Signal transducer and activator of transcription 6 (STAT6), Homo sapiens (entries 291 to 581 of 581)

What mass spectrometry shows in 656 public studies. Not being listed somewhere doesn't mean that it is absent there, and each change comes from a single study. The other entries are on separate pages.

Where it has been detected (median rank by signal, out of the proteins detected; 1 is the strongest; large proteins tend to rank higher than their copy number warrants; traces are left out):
A549-hACE2 cells; #2900 of 6700 (1 study)
SK-OV-3 cells; #2500 of 4800 (3 studies, 2000 to 2500)
OECM-1 cells; #2900 of 6700 (1 study)
ovarian tumor; #3000 of 7300 (3 studies, 1900 to 3100)
DLD-1 cells; #3100 of 7800 (4 studies, 2600 to 4000)
cytotrophoblast progenitor cells; #1900 of 2900 (1 study)
RC-K8 cells; #3100 of 7800 (1 study)
SNU-423 cells; #2900 of 6600 (1 study)
mobilized peripheral blood CD34+ cells; #3300 of 8300 (1 study)
cancer cell lines; #3000 of 6900 (2 studies, 1900 to 4000)
occipital artery; #2300 of 4200 (1 study)
right atrium; #2600 of 5200 (2 studies, 2400 to 2800)
SKOV3-IP1 cells; #2900 of 6300 (1 study)
HFF-1 cells (Homo sapiens with Monkeypox virus); #2000 of 3000 (1 study)
blood outgrowth endothelial cells; #3300 of 8300 (1 study)
skin mast cells; #2000 of 2900 (1 study)
colorectal tumor; #2800 of 6100 (3 studies, 2400 to 3600)
transplanted colon organoids; #3000 of 6700 (1 study)
cardiac endothelial cells; #3400 of 8400 (1 study)
JJN-3 cells; #3400 of 8400 (1 study)
skull; #2400 of 4200 (2 studies, 2000 to 2800)
HLE-B3 cells; #2500 of 4600 (1 study)
JHOC-5 cells; #3000 of 6900 (2 studies, 2400 to 3700)
cervical squamous cell carcinoma cells; #2900 of 6300 (1 study)
low-grade serous ovarian cancer cells; #2100 of 3400 (1 study)
MM6 cells; #2800 of 5900 (1 study)
low-density neutrophils; #2000 of 3100 (1 study)
stem cell-derived cardiomyocyte aggregates; #2300 of 4000 (1 study)
MDA-MB-468 cells; #3500 of 8800 (2 studies, 2900 to 4100)
SK-MEL-28 cells; #3900 of 11000 (1 study)
HBEC3-KT cells; #2500 of 4600 (1 study)
T-ALL cells; #3200 of 7500 (1 study)
A549-hACE2 cells (Homo sapiens with Severe acute respiratory syndrome coronavirus 2); #3100 of 6700 (1 study)
cultured breast cell line; #3100 of 6900 (1 study)
U2OS cells; #3300 of 7700 (6 studies, 2000 to 4500)
SK-HEP-1 cells; #2300 of 3600 (1 study)
bladder cancer cell lines; #2600 of 4900 (1 study)
liver; #2600 of 4900 (13 studies, middle half 2100 to 3200)
liver endothelial cells; #3500 of 8400 (1 study)
ovarian carcinoma; #2500 of 4400 (1 study)
SaOS-2 cells; #3200 of 7000 (1 study)
Mono-Mac-6 cells; #3000 of 6000 (1 study)
A549 cells (Homo sapiens with Influenza A virus); #3200 of 7100 (4 studies, 2600 to 3900)
PSN1 cells; #3600 of 8900 (1 study)
OCI-AML2 cells; #2800 of 5200 (2 studies, 2500 to 3100)
thyroid gland; #2500 of 4100 (2 studies, 2300 to 2700)
LS174T cells; #3000 of 6000 (1 study)
testis; #2900 of 5700 (1 study)
activated CD4+ T cells; #2300 of 3400 (1 study)
OCI-AML5 cells; #3000 of 5900 (1 study)
adipose-derived stem cells; #2200 of 3100 (1 study)
left atrium; #2800 of 5300 (1 study)
MCF-7 cells; #3400 of 7600 (11 studies, middle half 2800 to 4100)
MIA PaCa-2 cells; #3200 of 6500 (4 studies, 2600 to 5700)
Caki-1 cells; #2300 of 3400 (1 study)
subcutaneous adipose tissue; #2700 of 4800 (2 studies, 1700 to 3800)
jejunal mucosa; #3200 of 6400 (1 study)
BT-474 cells; #2700 of 4800 (1 study)
MM.1S cells; #3000 of 5900 (5 studies, 1700 to 3500)
rectal cancer; #2500 of 4000 (1 study)
colon mucosa; #2600 of 4200 (3 studies, 2200 to 2900)
cultured cancer cells; #3600 of 8300 (1 study)
DU145 cells; #3200 of 6200 (2 studies, 3000 to 3300)
MNT-1 cells; #2400 of 3600 (1 study)
IGROV1 cells; #2900 of 5200 (1 study)
A549-ACE2 cells; #3100 of 6000 (2 studies, 2700 to 3500)
A549 cells; #3400 of 7100 (18 studies, middle half 2800 to 3600)
KM12SM cells; #3300 of 6700 (1 study)
MDA-MB-231 cells; #3200 of 6200 (17 studies, middle half 2200 to 3400)
RCC4 cells; #3200 of 6300 (1 study)
A549-ACE2 cells (Homo sapiens with Severe acute respiratory syndrome coronavirus 2); #3200 of 6000 (2 studies, 2800 to 3500)
coronary artery endothelial cells; #2800 of 4800 (1 study)
1321N1 cells; #4300 of 11000 (1 study)
temporal cortex; #2800 of 4800 (2 studies, 2800 to 2900)
kidney organoids; #2700 of 4200 (1 study)
NCI-H1975 cells; #3000 of 5500 (2 studies, 1800 to 4300)
left ventricle; #2900 of 5000 (1 study)
A431 cells; #3700 of 8000 (2 studies, 2700 to 4700)
primary hepatocytes; #3000 of 5400 (2 studies, 2800 to 3300)
U-87 MG cells; #3700 of 7900 (2 studies, 3400 to 3900)
iPSC-derived astrocytes; #3400 of 6900 (2 studies, 3400 to 3500)
HL-60 cells; #3100 of 5700 (1 study)
H460 cells; #3400 of 6500 (1 study)
exocrine pancreas; #3400 of 6700 (1 study)
urothelial tumor cells; #2600 of 3700 (1 study)
A375 cells; #3300 of 6200 (8 studies, middle half 2800 to 4000)
oral squamous cell carcinoma; #2800 of 4600 (1 study)
KM12C cells; #3500 of 6800 (1 study)
Burkitt lymphoma tumor; #2900 of 4900 (1 study)
MEG-01 cells; #3600 of 7300 (2 studies, 2700 to 4500)
pancreatic cancer cells; #3500 of 7000 (2 studies, 3400 to 3700)
kidney tubules; #3000 of 5000 (1 study)
choroid plexus organoids; #3400 of 6300 (1 study)
22Rv1 cells; #3100 of 5200 (3 studies, 2900 to 3500)
cholangiocytes; #3700 of 7500 (1 study)
gastric cancer cell lines; #3700 of 7500 (1 study)
bile duct; #2900 of 4600 (1 study)
AMO-1 cells; #3100 of 5300 (1 study)
breast; #3500 of 6600 (2 studies, 2400 to 4700)
HMC3 cells; #3900 of 8200 (1 study)
NCI-H2030 cells; #3500 of 6500 (2 studies, 3300 to 3700)
Kasumi-1 cells; #3100 of 5000 (2 studies, 2800 to 3400)
A2780 cells; #3700 of 7300 (3 studies, 3000 to 5000)
KM12 cells; #2900 of 4300 (1 study)
143B cells; #3000 of 4500 (1 study)
MUTZ-3 cells; #2900 of 4200 (1 study)
ES-2 cells; #3100 of 4800 (1 study)
perirhinal cortex; #3100 of 4900 (1 study)
acute myeloid leukemia cells; #2900 of 4300 (1 study)
mammary xenograft tumor (Homo sapiens with Mus musculus); #4000 of 8100 (1 study)
HK-2 cells (Homo sapiens with Severe acute respiratory syndrome coronavirus 2); #2900 of 4300 (1 study)
SCC13 cells; #3000 of 4400 (1 study)
iPSC-derived endothelial cells; #3700 of 6700 (1 study)
jejunal enteroids; #3700 of 6700 (1 study)
PLB-985 cells; #3500 of 5900 (1 study)
MOLT-4 cells; #3500 of 6100 (1 study)
myotubes; #3100 of 4800 (1 study)
pancreatic duct-like organoids; #3200 of 5000 (2 studies, 2600 to 3900)
embryonic stem cells; #4300 of 9000 (3 studies, 4200 to 5700)
SK-MEL-147 cells; #4100 of 8000 (1 study)
SK-BR-3 cells; #3400 of 5600 (1 study)
cardiac organoids; #3700 of 6600 (1 study)
U-937 cells; #3700 of 6400 (3 studies, 2600 to 3900)
A549-ACE2 cells (Homo sapiens with Severe acute respiratory syndrome-related coronavirus); #3500 of 5700 (1 study)
PNT1A cells; #3400 of 5300 (1 study)
UT-7 cells; #3600 of 5900 (1 study)
HFFF2 cells (Homo sapiens with Human betaherpesvirus 5); #3900 of 6800 (1 study)
Huh7 cells; #4700 of 9800 (3 studies, 4000 to 4900)
KBM-7 cells; #4100 of 7500 (1 study)
SET-2 cells; #3600 of 5900 (1 study)
SKM-1 cells; #3700 of 6000 (1 study)
fibroblasts (Homo sapiens with human cytomegalovirus); #3900 of 6600 (1 study)
PL-21 cells; #3600 of 5700 (1 study)
pancreatic islets; #3700 of 5800 (2 studies, 2800 to 4500)
K562 cells; #4100 of 7100 (12 studies, middle half 3500 to 4300)
AC16 cells; #3900 of 6500 (2 studies, 3700 to 4100)
SK-MEL-2 cells; #3900 of 6600 (1 study)
D283 Med cells; #4800 of 9600 (1 study)
blastocyst; #3700 of 5800 (1 study)
granulosa cells; #3700 of 5700 (1 study)
TT cells; #4400 of 8100 (1 study)
OV231 cells; #4200 of 7200 (1 study)
HepG2 cells; #4500 of 8200 (8 studies, middle half 4000 to 5100)
BLM cells; #4400 of 7700 (1 study)
SU.86.86 cells; #4400 of 7900 (1 study)
cerebral organoids; #4200 of 6900 (2 studies, 3900 to 4400)
myocardium; #3900 of 6000 (1 study)
induced neurons; #4100 of 6700 (2 studies, 3400 to 4800)
induced pluripotent stem cells; #4500 of 7900 (4 studies, 4100 to 5300)
SW480 cells; #4700 of 8500 (3 studies, 4500 to 5300)
HEL92.1.7 cells; #3900 of 5800 (1 study)
white matter; #4200 of 6900 (1 study)
Hep3B2.1-7 cells; #4200 of 6600 (1 study)
KYSE-270 cells; #4700 of 8300 (1 study)
PC-3 cells; #4500 of 7500 (3 studies, 2900 to 4800)
NCI-H660 cells; #5100 of 9500 (1 study)
HAP1 cells; #4500 of 7200 (3 studies, 1200 to 5500)
iPSC-derived cardiac cells; #4400 of 6800 (1 study)
prostate cancer cells; #5200 of 9600 (1 study)
LPS141 cells; #4300 of 6600 (1 study)
EBC-1 cells; #4500 of 7100 (1 study)
MD55A3 cells; #4700 of 7700 (1 study)
hESC-derived organoids; #4600 of 7200 (1 study)
MFM223 and MDA-MB-231 cells; #4500 of 6900 (1 study)
Ishikawa cells; #4500 of 6800 (1 study)
SW620 cells; #4500 of 6800 (3 studies, 3100 to 5000)
GP2d cells; #4300 of 6200 (1 study)
Merkel cell carcinoma xenograft tumor (Homo sapiens with Mus musculus); #5800 of 11000 (1 study)
HCT116 cells; #4900 of 7800 (7 studies, 3500 to 5600)
MelJuSo cells; #4600 of 6700 (1 study)
embryoid bodies; #4800 of 7200 (1 study)
HEK293 cells; #5600 of 9000 (5 studies, 2000 to 6500)
NCI-H1568 cells; #5000 of 7200 (1 study)
HEK293T cells; #5300 of 8100 (3 studies, 5100 to 6400)
PANC-1 cells; #5600 of 8500 (2 studies, 5400 to 5800)

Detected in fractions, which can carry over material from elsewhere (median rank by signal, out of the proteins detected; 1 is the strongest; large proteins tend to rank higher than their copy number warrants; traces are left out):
fibroblasts, cytosol; #1100 of 6100 (1 study)
fibroblasts, cytosol (Homo sapiens with Murine respirovirus); #1000 of 5900 (1 study)
P493-6 cells, membranes; #730 of 2700 (1 study)
engineered vascular tissue, soluble extract; #1700 of 8100 (1 study)
engineered vascular tissue, ECM-enriched extract (guanidine); #1700 of 7800 (1 study)
cerebral cortex, microvessels; #1500 of 6100 (1 study)
fibroblasts, organelles (Homo sapiens with Murine respirovirus); #1600 of 6700 (1 study)
IMR-90 cells, soluble fraction; #1800 of 7100 (1 study)
angular gyrus, sarkosyl-insoluble fraction; #1900 of 7500 (1 study)
fibroblasts, organelles; #1800 of 6700 (1 study)

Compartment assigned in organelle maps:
cytosol; HEK293 cells, SGBS adipocytes, SGBS preadipocytes, THP-1 cells

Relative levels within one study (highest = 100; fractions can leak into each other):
pleura cancer cell lines 100, kidney cancer cell lines 94, haematopoietic and lymphoid cancer cell lines 79, large intestine cancer cell lines 78, down to autonomic ganglia cancer cell lines 18
HCC1187 cells 100, LCC2 cells 97, HCC70 cells 84, HCC1937 cells 77, down to MCF7 cells 38
HCC2157 cells 100, MDA-MB-231 cells 91, HCC1937 cells 68, MDA-MB-453 cells 68, down to SUM185PE cells 34
foreskin fibroblasts 100, induced pluripotent stem cells 22, embryoid bodies 19
RKO cells 100, HT-29 cells 87, induced pluripotent stem cells 38
foreskin fibroblasts 100, embryonic stem cells 28, embryoid bodies 27
foreskin fibroblasts 100, embryoid bodies 56, embryonic stem cells 26
MM1 cells 100, ML-2 cells 91, SIG-M5 cells 80, OCI-AML3 cells 75, down to KG-1 cells 9
G-361 cells 100, SK-MEL-3 cells 95, RPMI-7951 cells 72, SH-4 cells 66, down to SK-MEL-1 cells 34
COG-LL-356h cells 100, CCRF-SB cells 93, MN-60 cells 91, ALL-PO cells 89, down to MOLT-4 cells 32
foreskin fibroblasts 100, 2102Ep cells 3
NUGC cells 100, MKN cells 47
HUVEC 100, iPSC-derived endothelial cells 44, induced pluripotent stem cells 10
CAL-33 cells 100, Jurkat cells 68, SK-N-AS cells 33, HEK293T cells 13
pelvis 100, vertebra 75, skull 48
RPE1 cells 100, U2OS cells 36, HCT116 cells 20, HEK293T cells 8
SNU-387 cells 100, HLE cells 81, HLF cells 69, PH5CH hepatocytes 60, down to SNU-182 cells 3
Jurkat cells 100, A431 cells 95, MCF7 cells 61, SK-MEL-2 cells 53, down to K562 cells 27
AsPC-1 cells 100, Panc 10.05 cells 58, HPAC cells 42, SW1990 cells 26, down to PANC-1 cells 6
SNU-387 cells 100, HLE cells 82, HLF cells 70, PH5CH cells 61, down to SNU-182 cells 3

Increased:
SARS-CoV-2 infection (24 h) vs mock, in human Calu-3 cells: 1.5-fold (n=3)
inflamed Crohn's disease vs non-IBD control, in colon mucosa from surgical resections of humans: 1.6-fold (n=8)
Torin vs DMSO, in cultured human cells (FamC set): 1.3-fold (n=4)
embryoid body differentiation vs undifferentiated stem cells, in embryoid bodies differentiated from human HS980 embryonic stem cells vs human HS980 embryonic stem cells: 2.1-fold (n=3)
orthochromatic stage vs polychromatophilic stage, in FACS-sorted erythroid cells from in vitro differentiation of human CD34+ hematopoietic stem and progenitor cells: 2-fold (n=4)
day 14 of neuronal induction vs undifferentiated iPSCs, in human iPSC-derived cells carrying doxycycline-inducible NGN2, cultured feeder-free: 1.7-fold (n=3)
iPSC-derived endothelial cells (day 21) vs undifferentiated iPSCs, in human iPSC-derived endothelial cells vs human induced pluripotent stem cells: 3.4-fold (n=3)
day 17 of differentiation vs day 0, in human induced pluripotent stem cells differentiated into keratinocytes in culture: 4.4-fold (n=5)
cisplatin-resistant vs cisplatin-sensitive, in human MDA-MB-231 triple-negative breast cancer cells: 1.8-fold (n=3)
cisplatin-resistant vs cisplatin-sensitive, in human MDA-MB-231 triple-negative breast cancer cells: 1.7-fold (n=3)
palbociclib (7 days) vs DMSO, in serum-containing medium, in human MDA-MB-231 breast cancer cells: 1.8-fold (n=2)
palbociclib (7 days) vs DMSO, serum-free medium for the last 24 h, in human MDA-MB-231 breast cancer cells: 1.8-fold (n=3)
radioresistant vs parental (radiosensitive), in human MDA-MB-231 triple-negative breast cancer cells: 1.7-fold (n=3)
YKL-06-102 (24 h) vs DMSO, in human MM.1S multiple myeloma cells: 1.3-fold (n=2)
M1 polarization (LPS + IFN-gamma) vs M2 polarization (IL-4 + IL-13), in in vitro polarized macrophages derived from blood monocytes of healthy donors: 1.9-fold (n=3)
pancreatic ductal adenocarcinoma vs normal, in formalin-fixed paraffin-embedded pancreas tissue from people: 1.9-fold (n=9)
day 59 duct-like organoids vs day 13 pancreatic progenitors, in pancreatic cells differentiated in vitro from human embryonic stem cell line HUES8: 2.7-fold (n=3)
compound T (48 h) vs DMSO, in human PC3 cells: 1.5-fold (n=3)
ZNF217 knockout vs wild type, in human RC-K8 lymphoma cell clones: 1.7-fold (n=4)
enlarged cells vs contact-inhibited cells, both in palbociclib for 6 days, in human RPE1 cells arrested in G1 with palbociclib: 1.4-fold (n=3)
periprosthetic joint infection vs non-infectious arthroplasty failure, in sonicate fluid from arthroplasty components removed at revision surgery from people: 2-fold (n=24)
SW620 vs SW480 cells, in human SW620 colorectal adenocarcinoma cells vs human SW480 colorectal adenocarcinoma cells: 2-fold (n=3)
40 nM bis-HTE-dd-cGAMP for 18 h vs untreated, in human THP-1 monocytic cells: 2-fold (n=4)

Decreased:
long-term zinc treatment vs untreated, in human 22Rv1 prostate cancer cells: 2.4-fold (n=3)
22Rv1 prostate cancer cells vs benign RWPE-1 cells, both in MEM, in human 22Rv1 prostate cancer cells vs human RWPE-1 benign prostate epithelial cells: 2.2-fold (n=3)
CR-1-31-B (10 nM, 36 h) vs DMSO, in human A375 melanoma cells: 1.8-fold (n=4)
CR-1-31-B (10 nM, 36 h) vs DMSO, in BRAF-inhibitor-resistant human A375R melanoma cells selected with PLX4032: 1.7-fold (n=4)
EBV infection (28 days) vs uninfected, in primary B cells isolated from human peripheral blood and cultured: 1.4-fold (n=3)
3D culture vs 2D culture, in human C3A hepatocellular carcinoma cells: 1.6-fold (n=3)
covalent PIN1 inhibitor CL41 vs DMSO, in cultured human cells: 1.4-fold (n=2)
covalent PIN1 inhibitor CL71 vs DMSO, in cultured human cells: 1.4-fold (n=2)
CB039 (24 h) vs DMSO, in human HCT-116 colon cancer cells: 1.6-fold (n=4)
HCMV infection (72 h) vs mock, in wild-type cells, in human HFF-1 foreskin fibroblasts: 1.7-fold (n=4)
day 2 vs day 0 of neuronal differentiation, in H9 human embryonic stem cells differentiating into induced neurons by NGN2 induction: 1.6-fold (n=2)
day 4 vs day 0 of neuronal differentiation, in H9 human embryonic stem cells differentiating into induced neurons by NGN2 induction: 1.4-fold (n=2)
day 6 vs day 0 of neuronal differentiation, in H9 human embryonic stem cells differentiating into induced neurons by NGN2 induction: 1.5-fold (n=2)
iPSC 201B7 vs parental dermal fibroblasts, in human induced pluripotent stem cells 201B7 vs human dermal fibroblasts HDF1388 in culture: 5.3-fold (n=3)
day 3 of neuronal differentiation vs undifferentiated iPSCs, in human KOLF2.1J iPSCs differentiated into neurons in culture: 2.9-fold (n=5)
day 7 of differentiation vs day 0 iPSCs, in human Ff-I01 iPSCs differentiated into hepatocyte-like cells in 2D culture: 1.9-fold (n=3)
day 9 of differentiation vs day 0 iPSCs, in human Ff-I01 iPSCs differentiated into hepatocyte-like cells in 2D culture: 2.3-fold (n=3)
day 11 of differentiation vs day 0 iPSCs, in human Ff-I01 iPSCs differentiated into hepatocyte-like cells in 2D culture: 2.7-fold (n=3)
day 13 of differentiation vs day 0 iPSCs, in human Ff-I01 iPSCs differentiated into hepatocyte-like cells in 2D culture: 2.5-fold (n=3)
day 17 of differentiation vs day 0 iPSCs, in human Ff-I01 iPSCs differentiated into hepatocyte-like cells in 2D culture: 3.1-fold (n=2)
chronic BRAF-inhibitor resistant vs parental, both DMSO-treated, in human K029A melanoma cells: 1.4-fold (n=3)
imatinib-resistant ImR vs parental K562, both drug-free, in human K562 chronic myeloid leukemia cells and their imatinib-resistant derivative ImR: 1.5-fold (n=4)
hepatocellular carcinoma tumor vs matched adjacent non-tumor tissue, in liver tissue of hepatocellular carcinoma patients: 1.6-fold (n=8)
LNCaP prostate cancer cells vs benign RWPE-1 cells, both in MEM, in human LNCaP prostate cancer cells vs human RWPE-1 benign prostate epithelial cells: quantified only in RWPE-1 MEM (n=3)
large cell neuroendocrine carcinoma vs adenocarcinoma, in early-stage non-small cell lung cancer tumours: 1.4-fold (n=10)
tamoxifen-resistant (TAMR) vs parental, both serum-starved and unstimulated, in human MCF7 breast cancer cells: quantified only in parental 0 min (n=3)
tamoxifen-resistant (TAMR) cells with 4-hydroxytamoxifen vs parental cells in normal medium, in human MCF7 breast cancer cells: quantified only in parental (n=3)
CAF-induced MDSC vs immature dendritic cells, in monocyte-derived myeloid cells from healthy human blood donors: 1.8-fold (n=3)
PC3 prostate cancer cells vs benign RWPE-1 cells, both in MEM, in human PC3 prostate cancer cells vs human RWPE-1 benign prostate epithelial cells: 2.3-fold (n=3)
rosiglitazone vs DMSO (8 days), in in vitro differentiated human SGBS adipocytes: 1.8-fold (n=3)
10 µM TBBPS vs DMSO (8 days), in in vitro differentiated human SGBS adipocytes: 1.8-fold (n=4)
MZ1-resistant vs parental, in human SUM159 breast cancer cells: 1.9-fold (n=4)
2% DMSO vs N2B27 medium without DMSO, in human naive pluripotent stem cells differentiated in 2D culture toward trophectoderm: 1.7-fold

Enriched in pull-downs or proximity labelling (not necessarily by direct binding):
nanoparticle set B enrichment vs no nanoparticles, in human cerebrospinal fluid peptides in the flow-through of mixed-mode anion exchange glycopeptide enrichment: quantified only in Nanoparticle B (n=2)
wild-type ZFP36L1-APEX2 pull-down vs GFP-APEX2 control, in streptavidin pull-downs of APEX2-labelled proteins from human HEK293T cells expressing APEX2 fusion constructs: 2.5-fold (n=3)
UltraID-MALT1 wild type vs UltraID-P2A-MALT1 control, in streptavidin pull-downs of biotin-labelled proteins from MALT1-knockout Jurkat cells reconstituted with UltraID constructs: quantified only in UltraID-MALT1 wt (n=3)
IFNAR2-TurboID vs Lyn11-GFP-TurboID, both with IFN-α2 for 60 min, in streptavidin pull-downs of biotinylated proteins from human MRC-5/hTERT lung fibroblasts expressing TurboID fusions: quantified only in IFNAR2 60 min (n=3)
G3BP1-APEX vs NES-APEX pull-down, both with QUMA-1 and arsenate stress, in streptavidin pull-downs of APEX-biotinylated proteins from tetracycline-induced human U2OS cells under sodium arsenate stress: 2.5-fold (n=4)

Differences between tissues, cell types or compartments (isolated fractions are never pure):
embryonal carcinoma cells vs foreskin fibroblasts, in Homo sapiens: 24-fold lower (n=3)
primary adipocytes vs stromal vascular fraction, in Homo sapiens: 1.7-fold lower (n=7)
cancer-associated fibroblasts vs cancer cell lines, in Homo sapiens: 2.8-fold higher (n=3)
nucleus vs cytosol, resting cells, in Homo sapiens CD4+ T cells: 3-fold lower (n=3)
membrane/organelle fraction vs cytosol, resting cells, in Homo sapiens CD4+ T cells: 2.7-fold lower (n=3)
embryonic stem cells vs foreskin fibroblasts, in Homo sapiens: quantified only in Fibroblasts (n=3)
FOXJ1-positive vs FOXJ1-negative epithelium, in laser-microdissected epithelial cells from human fallopian tube lesions and high-grade serous carcinoma: 1.7-fold lower (n=25)
fibroblasts vs iPSCs, in Homo sapiens: 3.9-fold higher (n=3)
foreskin fibroblasts vs H9 embryonic stem cells, in Homo sapiens: 3.5-fold higher (n=3)
foreskin fibroblasts vs HS980 embryonic stem cells, in Homo sapiens: 3.8-fold higher (n=3)
HT-29 cells vs iPSCs, in Homo sapiens: 2.3-fold higher (n=3)
HUVECs vs iPSCs, in Homo sapiens: 6.7-fold higher (n=3)
low-density vs normal-density neutrophils, both after surgery, in Homo sapiens: 3.4-fold lower (n=4)
islets vs exocrine tissue, non-pregnant, in Homo sapiens: 1.6-fold lower (n=6)
RKO cells vs iPSCs, in Homo sapiens: 2.6-fold higher (n=3)
skull vs pelvis, in Homo sapiens: 2-fold lower (n=15)
fibroblast-like synoviocytes vs mesenchymal stromal cells, in Homo sapiens: 2.3-fold higher (n=5)
whole adipose tissue vs stromal vascular fraction, in Homo sapiens: 1.6-fold lower (n=7)

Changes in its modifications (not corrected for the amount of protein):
Y19 phosphotyrosine (P42226): BTK L528W vs wild-type BTK, both DMSO-treated, in human TMD8 lymphoma cells expressing BTK: 2.6-fold lower (n=2)
Y19 phosphotyrosine (P42226): pirtobrutinib vs DMSO in wild-type BTK cells, in human TMD8 lymphoma cells expressing BTK: 1.8-fold lower (n=2)
Y641 tyrosine phosphorylation (P42226): CSK inhibitor (120 min) vs DMSO, in human DOHH2 B-cell lymphoma cells: 13-fold lower (n=3)
Y641 tyrosine phosphorylation (P42226): CSK inhibitor (15 min) vs DMSO, in human HBL1 B-cell lymphoma cells: 3.2-fold lower (n=3)
Y641 tyrosine phosphorylation (P42226): CSK inhibitor (120 min) vs DMSO, in human HBL1 B-cell lymphoma cells: 3-fold lower (n=3)
Y641 phosphotyrosine (P42226): BTK L528W vs wild-type BTK, both DMSO-treated, in human TMD8 lymphoma cells expressing BTK: 1.8-fold lower (n=2)